Title: pat-2 – Integrin alpha pat-2, Caenorhabditis elegans

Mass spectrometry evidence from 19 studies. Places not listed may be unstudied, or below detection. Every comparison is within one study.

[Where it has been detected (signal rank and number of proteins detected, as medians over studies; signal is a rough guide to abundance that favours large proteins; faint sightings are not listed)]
young adult — rank 630 of 5200 (2 studies, 410 to 840)
whole animal — rank 1000 of 5000 (3 studies, 280 to 1000)
L4 larva — rank 1200 of 6000 (1 study)
whole organism — rank 1200 of 3800 (7 studies, 240 to 2500)
whole body — rank 1500 of 5100 (5 studies, 230 to 2100)
adult worm — rank 1100 of 1900 (1 study)
gravid adult — rank 2000 of 3400 (1 study)

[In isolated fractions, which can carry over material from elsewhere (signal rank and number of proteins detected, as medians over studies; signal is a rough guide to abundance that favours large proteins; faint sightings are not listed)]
whole animal, insoluble fraction — rank 860 of 3900 (1 study)

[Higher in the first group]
adult day 10 vs adult day 1 — single whole adult Caenorhabditis elegans worms — 1.5-fold (n=10)
200 µg/mL silica nanoparticles vs water mock control — whole 4-day-old adult Caenorhabditis elegans EG1285 unc-47p::GFP GABAergic reporter worms — 1.6-fold (n=6)

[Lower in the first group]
day 5 vs day 1 of adulthood, wild type — whole adult C. elegans worms — 2.5-fold (n=4)
day 15 vs day 1 of adulthood, wild type — whole adult C. elegans worms — 1.6-fold (n=4)